Mus musculus Mroh6 Maestro heat-like repeat family member 6 [V9GX81]

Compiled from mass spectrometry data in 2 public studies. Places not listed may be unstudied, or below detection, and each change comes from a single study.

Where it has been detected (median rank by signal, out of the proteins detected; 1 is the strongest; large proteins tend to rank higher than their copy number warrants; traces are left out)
- calvaria	#120 of 4600 (1 study)
- femur	#200 of 6200 (1 study)
- pelvis	#200 of 6100 (1 study)
- forearm bone	#220 of 6400 (1 study)
- IMG microglial cells	#4900 of 8300 (1 study)